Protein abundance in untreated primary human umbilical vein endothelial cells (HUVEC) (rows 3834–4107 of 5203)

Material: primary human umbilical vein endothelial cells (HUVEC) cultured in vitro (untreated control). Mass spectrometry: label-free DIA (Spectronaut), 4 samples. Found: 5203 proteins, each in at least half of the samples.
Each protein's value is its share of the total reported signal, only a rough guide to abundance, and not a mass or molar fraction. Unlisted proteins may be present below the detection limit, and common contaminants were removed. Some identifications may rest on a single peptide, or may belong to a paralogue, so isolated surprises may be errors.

rank,symbol,name,amount (ppm)
3834,MYCT1,Myc target protein 1,9.3
3835,SYNPO2,Synaptopodin-2,9.3
3836,RIMOC1,RAB7A-interacting MON1-CCZ1 complex subunit 1,9.3
3837,GRK2,Beta-adrenergic receptor kinase 1,9.3
3838,SMAD4,Mothers against decapentaplegic homolog 4,9.3
3839,C4orf36,Uncharacterized protein C4orf36,9.3
3840,RDH14,Retinol dehydrogenase 14,9.3
3841,ITPRIP,"Inositol 1,4,5-trisphosphate receptor-interacting protein",9.3
3842,ACYP1,Acylphosphatase-1,9.3
3843,TOM1L2,TOM1-like protein 2,9.2
3844,NOL7,U3 small nucleolar RNA-associated protein NOL7,9.2
3845,MT-ATP6,ATP synthase F(0) complex subunit a,9.2
3846,GNG5,Guanine nucleotide-binding protein G(I)/G(S)/G(O) subunit gamma-5,9.2
3847,TRIM56,E3 ubiquitin-protein ligase TRIM56,9.2
3848,DYM,Dymeclin,9.2
3849,NAA40,N-alpha-acetyltransferase 40,9.2
3850,IDUA,Alpha-L-iduronidase,9.2
3851,VCAN,Versican core protein,9.2
3852,TMBIM6,Bax inhibitor 1,9.2
3853,ATPAF2,ATP synthase mitochondrial F1 complex assembly factor 2,9.2
3854,SLC12A5,Solute carrier family 12 member 5,9.2
3855,VWA5A,von Willebrand factor A domain-containing protein 5A,9.1
3856,SEPTIN6,Septin-6,9.1
3857,RIN2,Ras and Rab interactor 2,9.1
3858,TMEM11,"Transmembrane protein 11, mitochondrial",9.1
3859,VPS26C,Vacuolar protein sorting-associated protein 26C,9.1
3860,FUCA2,Plasma alpha-L-fucosidase,9.1
3861,CHD3,Chromodomain-helicase-DNA-binding protein 3,9.1
3862,SUMO2,Small ubiquitin-related modifier 2,9.1
3863,MCTP1,Multiple C2 and transmembrane domain-containing protein 1,9.1
3864,PBK,Lymphokine-activated killer T-cell-originated protein kinase,9
3865,SCAMP4,Secretory carrier-associated membrane protein 4,9
3866,GALC,Galactocerebrosidase,9
3867,RARS2,"Probable arginine--tRNA ligase, mitochondrial",9
3868,F2R,Proteinase-activated receptor 1,9
3869,PRR14L,Protein PRR14L,8.9
3870,ITM2B,Integral membrane protein 2B,8.9
3871,MRPS6,Small ribosomal subunit protein bS6m,8.9
3872,MRPL20,Large ribosomal subunit protein bL20m,8.8
3873,ME3,"NADP-dependent malic enzyme, mitochondrial",8.8
3874,INPPL1,"Phosphatidylinositol 3,4,5-trisphosphate 5-phosphatase 2",8.8
3875,PRKCH,Protein kinase C eta type,8.8
3876,TMEM192,Transmembrane protein 192,8.8
3877,UQCC2,Ubiquinol-cytochrome c reductase complex assembly factor 2,8.8
3878,TRIP4,Activating signal cointegrator 1,8.8
3879,LAMA1,Laminin subunit alpha-1,8.8
3880,TTC7B,Tetratricopeptide repeat protein 7B,8.8
3881,GCA,Grancalcin,8.8
3882,TP53BP2,Apoptosis-stimulating of p53 protein 2,8.8
3883,ACAP1,"Arf-GAP with coiled-coil, ANK repeat and PH domain-containing protein 1",8.7
3884,NOL10,Nucleolar protein 10,8.7
3885,COL8A1,Collagen alpha-1(VIII) chain,8.7
3886,NIF3L1,NIF3-like protein 1,8.7
3887,ARMH3,Armadillo-like helical domain-containing protein 3,8.7
3888,LACTB2,Endoribonuclease LACTB2,8.7
3889,SLC19A1,Reduced folate transporter,8.7
3890,CD34,Hematopoietic progenitor cell antigen CD34,8.6
3891,TPBG,Trophoblast glycoprotein,8.6
3892,MIEN1,Migration and invasion enhancer 1,8.6
3893,ULK3,Serine/threonine-protein kinase ULK3,8.6
3894,RFXANK,DNA-binding protein RFXANK,8.6
3895,BST2,Bone marrow stromal antigen 2,8.6
3896,AFG2A,ATPase family gene 2 protein homolog A,8.6
3897,NDE1,Nuclear distribution protein nudE homolog 1,8.6
3898,LIN7C,Protein lin-7 homolog C,8.6
3899,NECTIN3-AS1,Uncharacterized protein NECTIN3-AS1,8.6
3900,SGTB,Small glutamine-rich tetratricopeptide repeat-containing protein beta,8.5
3901,HLA-G,"HLA class I histocompatibility antigen, alpha chain G",8.5
3902,PRXL2B,Prostamide/prostaglandin F synthase,8.5
3903,ELOVL5,Very long chain fatty acid elongase 5,8.5
3904,PRCC,Proline-rich protein PRCC,8.5
3905,MAGOH,Protein mago nashi homolog,8.5
3906,GPR89A/GPR89B,Golgi pH regulator A,8.5
3907,ANAPC4,Anaphase-promoting complex subunit 4,8.5
3908,IL4I1,L-amino-acid oxidase,8.5
3909,CYB5A,Cytochrome b5,8.5
3910,LANCL2,LanC-like protein 2,8.4
3911,ADGRG6,Adhesion G-protein coupled receptor G6,8.4
3912,SLAIN1,SLAIN motif-containing protein 1,8.4
3913,MAPK15,Mitogen-activated protein kinase 15,8.4
3914,C19orf25,UPF0449 protein C19orf25,8.4
3915,PDCL,Phosducin-like protein,8.4
3916,NT5C,"5'(3')-deoxyribonucleotidase, cytosolic type",8.4
3917,SPATS2L,SPATS2-like protein,8.4
3918,PRPF38A,Pre-mRNA-splicing factor 38A,8.4
3919,ZC3H4,Zinc finger CCCH domain-containing protein 4,8.3
3920,EI24,Etoposide-induced protein 2.4 homolog,8.3
3921,JAGN1,Protein jagunal homolog 1,8.3
3922,JUN,Transcription factor Jun,8.3
3923,ASAH2,Neutral ceramidase,8.3
3924,MFN1,Mitofusin-1,8.3
3925,PRRC2B,Protein PRRC2B,8.3
3926,FYTTD1,UAP56-interacting factor,8.3
3927,SETDB1,Histone-lysine N-methyltransferase SETDB1,8.3
3928,ASPSCR1,Tether containing UBX domain for GLUT4,8.3
3929,CHD9,Chromodomain-helicase-DNA-binding protein 9,8.3
3930,ZNRD2,Protein ZNRD2,8.3
3931,BRAT1,Integrator complex assembly factor BRAT1,8.3
3932,STK38,Serine/threonine-protein kinase 38,8.3
3933,HEATR5A,HEAT repeat-containing protein 5A,8.2
3934,MGAT2,"Alpha-1,6-mannosyl-glycoprotein 2-beta-N-acetylglucosaminyltransferase",8.2
3935,ANKLE2,Ankyrin repeat and LEM domain-containing protein 2,8.2
3936,TBR1,T-box brain protein 1,8.2
3937,APIP,Methylthioribulose-1-phosphate dehydratase,8.2
3938,PTRH1,Peptidyl-tRNA hydrolase,8.2
3939,PDHX,"Pyruvate dehydrogenase protein X component, mitochondrial",8.2
3940,POLD2,DNA polymerase delta subunit 2,8.2
3941,NFYC,Nuclear transcription factor Y subunit gamma,8.2
3942,TMEM9,Proton-transporting V-type ATPase complex assembly regulator TMEM9,8.1
3943,FNTB,Protein farnesyltransferase subunit beta,8.1
3944,PISD,"Phosphatidylserine decarboxylase proenzyme, mitochondrial",8.1
3945,GINS1,DNA replication complex GINS protein PSF1,8.1
3946,CDK7,Cyclin-dependent kinase 7,8.1
3947,UBXN6,UBX domain-containing protein 6,8.1
3948,BNIP1,Vesicle transport protein SEC20,8.1
3949,AGGF1,Angiogenic factor with G patch and FHA domains 1,8
3950,RELCH,RAB11-binding protein RELCH,8
3951,MED14,Mediator of RNA polymerase II transcription subunit 14,8
3952,TMEM167A,Protein kish-A,8
3953,EHMT2,Histone-lysine N-methyltransferase EHMT2,8
3954,MRPL27,Large ribosomal subunit protein bL27m,8
3955,ARMC6,Armadillo repeat-containing protein 6,7.9
3956,DCAF7,DDB1- and CUL4-associated factor 7,7.9
3957,KIAA1614,Uncharacterized protein KIAA1614,7.9
3958,SCFD2,Sec1 family domain-containing protein 2,7.9
3959,MAN1B1,"Endoplasmic reticulum mannosyl-oligosaccharide 1,2-alpha-mannosidase",7.9
3960,GPRC5A,Retinoic acid-induced protein 3,7.9
3961,CYTH4,Cytohesin-4,7.9
3962,CASP10,Caspase-10,7.9
3963,MCUB,"Calcium uniporter regulatory subunit MCUb, mitochondrial",7.8
3964,VKORC1L1,Vitamin K epoxide reductase complex subunit 1-like protein 1,7.8
3965,TELO2,Telomere length regulation protein TEL2 homolog,7.8
3966,RRP8,Ribosomal RNA-processing protein 8,7.8
3967,POLR2I,DNA-directed RNA polymerase II subunit RPB9,7.8
3968,RFC3,Replication factor C subunit 3,7.8
3969,HIKESHI,Protein Hikeshi,7.8
3970,POLA1,DNA polymerase alpha catalytic subunit,7.8
3971,AMPH,Amphiphysin,7.8
3972,C19orf53,Leydig cell tumor 10 kDa protein homolog,7.8
3973,EBP,"3-beta-hydroxysteroid-Delta(8),Delta(7)-isomerase",7.8
3974,IKBKG,NF-kappa-B essential modulator,7.8
3975,ARF1,ADP-ribosylation factor 1,7.7
3976,ADAM9,Disintegrin and metalloproteinase domain-containing protein 9,7.7
3977,PIP4P1,"Type 1 phosphatidylinositol 4,5-bisphosphate 4-phosphatase",7.7
3978,PDLIM2,PDZ and LIM domain protein 2,7.7
3979,MECP2,Methyl-CpG-binding protein 2,7.7
3980,ITPRID2,Protein ITPRID2,7.7
3981,RFTN1,Raftlin,7.7
3982,CFDP1,Craniofacial development protein 1,7.7
3983,COA4,"Cytochrome c oxidase assembly factor 4 homolog, mitochondrial",7.6
3984,KIDINS220,Kinase D-interacting substrate of 220 kDa,7.6
3985,METTL14,N(6)-adenosine-methyltransferase non-catalytic subunit METTL14,7.6
3986,RUFY1,RUN and FYVE domain-containing protein 1,7.6
3987,STAT5B,Signal transducer and activator of transcription 5B,7.6
3988,NIT1,Deaminated glutathione amidase,7.6
3989,GCLC,Glutamate--cysteine ligase catalytic subunit,7.6
3990,RAB4B,Ras-related protein Rab-4B,7.6
3991,STK38L,Serine/threonine-protein kinase 38-like,7.6
3992,EXOSC8,Exosome complex component RRP43,7.6
3993,TTC9C,Tetratricopeptide repeat protein 9C,7.6
3994,PLSCR4,Phospholipid scramblase 4,7.6
3995,SELENOT,Thioredoxin reductase-like selenoprotein T,7.5
3996,PRKAB1,5'-AMP-activated protein kinase subunit beta-1,7.5
3997,FLYWCH2,FLYWCH family member 2,7.5
3998,PSEN1,Presenilin-1,7.5
3999,COA6,Cytochrome c oxidase assembly factor 6 homolog,7.5
4000,UNC13B,Protein unc-13 homolog B,7.5
4001,GINS3,DNA replication complex GINS protein PSF3,7.5
4002,NDUFA11,NADH dehydrogenase [ubiquinone] 1 alpha subcomplex subunit 11,7.5
4003,VPS39,Vam6/Vps39-like protein,7.5
4004,SNAPIN,SNARE-associated protein Snapin,7.5
4005,SSU72,RNA polymerase II subunit A C-terminal domain phosphatase SSU72,7.5
4006,GPKOW,G-patch domain and KOW motifs-containing protein,7.5
4007,CYFIP2,Cytoplasmic FMR1-interacting protein 2,7.5
4008,PSMB10,Proteasome subunit beta type-10,7.5
4009,EXD2,Exonuclease 3'-5' domain-containing protein 2,7.5
4010,UBL5,Ubiquitin-like protein 5,7.5
4011,BRCC3,Lys-63-specific deubiquitinase BRCC36,7.5
4012,STAMBP,STAM-binding protein,7.5
4013,NEGR1,Neuronal growth regulator 1,7.5
4014,ARMC8,Armadillo repeat-containing protein 8,7.4
4015,DUSP23,Dual specificity protein phosphatase 23,7.4
4016,POLR2D,DNA-directed RNA polymerase II subunit RPB4,7.4
4017,TRAPPC6B,Trafficking protein particle complex subunit 6B,7.4
4018,ARID1A,AT-rich interactive domain-containing protein 1A,7.4
4019,UQCRH,"Cytochrome b-c1 complex subunit 6, mitochondrial",7.4
4020,SPAG7,Sperm-associated antigen 7,7.4
4021,TNFAIP8L3,Tumor necrosis factor alpha-induced protein 8-like protein 3,7.4
4022,RWDD1,RWD domain-containing protein 1,7.4
4023,MRPL54,Large ribosomal subunit protein mL54,7.4
4024,TMT1A,Thiol S-methyltransferase TMT1A,7.4
4025,ATG101,Autophagy-related protein 101,7.4
4026,WIPI2,WD repeat domain phosphoinositide-interacting protein 2,7.3
4027,LSM7,U6 snRNA-associated Sm-like protein LSm7,7.3
4028,NFYA,Nuclear transcription factor Y subunit alpha,7.3
4029,PHAX,Phosphorylated adapter RNA export protein,7.3
4030,UBE2J1,Ubiquitin-conjugating enzyme E2 J1,7.3
4031,GCSH,"Glycine cleavage system H protein, mitochondrial",7.3
4032,NDUFA3,NADH dehydrogenase [ubiquinone] 1 alpha subcomplex subunit 3,7.3
4033,GOLGA5,Golgin subfamily A member 5,7.3
4034,TAMM41,"Phosphatidate cytidylyltransferase, mitochondrial",7.3
4035,NCBP3,Nuclear cap-binding protein subunit 3,7.2
4036,ORMDL2,ORM1-like protein 2,7.2
4037,KAT7,Histone acetyltransferase KAT7,7.2
4038,MZT2B,Mitotic-spindle organizing protein 2B,7.2
4039,CTIF,CBP80/20-dependent translation initiation factor,7.2
4040,ORMDL1,ORM1-like protein 1,7.2
4041,CDK4,Cyclin-dependent kinase 4,7.2
4042,PNO1,RNA-binding protein PNO1,7.2
4043,PPP6R1,Serine/threonine-protein phosphatase 6 regulatory subunit 1,7.2
4044,RABGGTB,Geranylgeranyl transferase type-2 subunit beta,7.2
4045,TMEM106B,Transmembrane protein 106B,7.2
4046,SCAF8,SR-related and CTD-associated factor 8,7.2
4047,OSBPL11,Oxysterol-binding protein-related protein 11,7.1
4048,GSK3A,Glycogen synthase kinase-3 alpha,7.1
4049,EMC8,ER membrane protein complex subunit 8,7.1
4050,CSRP2,Cysteine and glycine-rich protein 2,7.1
4051,LZTFL1,Leucine zipper transcription factor-like protein 1,7.1
4052,HLA-B,"HLA class I histocompatibility antigen, B alpha chain",7.1
4053,RGS3,Regulator of G-protein signaling 3,7.1
4054,MRPS14,Small ribosomal subunit protein uS14m,7.1
4055,NACC1,Nucleus accumbens-associated protein 1,7.1
4056,MED23,Mediator of RNA polymerase II transcription subunit 23,7.1
4057,CPTP,Ceramide-1-phosphate transfer protein,7.1
4058,NRP1,Neuropilin-1,7.1
4059,GTF2B,Transcription initiation factor IIB,7.1
4060,SGPL1,Sphingosine-1-phosphate lyase 1,7.1
4061,UBP1,Upstream-binding protein 1,7.1
4062,DNPH1,5-hydroxymethyl-dUMP N-hydrolase,7.1
4063,MICAL3,[F-actin]-monooxygenase MICAL3,7
4064,NCDN,Neurochondrin,7
4065,PIP5K1A,Phosphatidylinositol 4-phosphate 5-kinase type-1 alpha,7
4066,PPIL3,Peptidyl-prolyl cis-trans isomerase-like 3,7
4067,EXOSC9,Exosome complex component RRP45,7
4068,CDKN2AIP,CDKN2A-interacting protein,7
4069,RETREG3,Reticulophagy regulator 3,7
4070,PIP4K2B,Phosphatidylinositol 5-phosphate 4-kinase type-2 beta,7
4071,EMC4,ER membrane protein complex subunit 4,6.9
4072,SMIM12,Small integral membrane protein 12,6.9
4073,ACADS,"Short-chain specific acyl-CoA dehydrogenase, mitochondrial",6.9
4074,DIRAS1,GTP-binding protein Di-Ras1,6.9
4075,DERL2,Derlin-2,6.9
4076,MORF4L1,Mortality factor 4-like protein 1,6.9
4077,COX6A1,"Cytochrome c oxidase subunit 6A1, mitochondrial",6.9
4078,WASHC2A,WASH complex subunit 2A,6.9
4079,STRIP1,Striatin-interacting protein 1,6.9
4080,AKT3,RAC-gamma serine/threonine-protein kinase,6.9
4081,TSC22D4,TSC22 domain family protein 4,6.8
4082,GTF2H1,General transcription factor IIH subunit 1,6.8
4083,MRPL18,Large ribosomal subunit protein uL18m,6.8
4084,VPS37A,Vacuolar protein sorting-associated protein 37A,6.8
4085,FAM91A1,Protein FAM91A1,6.8
4086,CLDN5,Claudin-5,6.8
4087,CXCL2,C-X-C motif chemokine 2,6.8
4088,PACS1,Phosphofurin acidic cluster sorting protein 1,6.8
4089,TRIM5,Tripartite motif-containing protein 5,6.8
4090,DHX57,Putative ATP-dependent RNA helicase DHX57,6.8
4091,SGSH,N-sulphoglucosamine sulphohydrolase,6.8
4092,CREBBP,CREB-binding protein,6.8
4093,ELMOD2,ELMO domain-containing protein 2,6.8
4094,RABIF,Guanine nucleotide exchange factor MSS4,6.8
4095,TRMT1L,tRNA (guanine(27)-N(2))-dimethyltransferase,6.7
4096,MVB12A,Multivesicular body subunit 12A,6.7
4097,PDCD2,Programmed cell death protein 2,6.7
4098,KIAA2013,Uncharacterized protein KIAA2013,6.7
4099,RAPH1,Ras-associated and pleckstrin homology domains-containing protein 1,6.7
4100,PCDH1,Protocadherin-1,6.7
4101,MRPL53,Large ribosomal subunit protein mL53,6.7
4102,ERBIN,Erbin,6.7
4103,CEPT1,Choline/ethanolaminephosphotransferase 1,6.7
4104,DHX40,Probable ATP-dependent RNA helicase DHX40,6.7
4105,PCMTD1,Protein-L-isoaspartate O-methyltransferase domain-containing protein 1,6.7
4106,RSL24D1,Probable ribosome biogenesis protein RLP24,6.7
4107,SLC15A4,Solute carrier family 15 member 4,6.7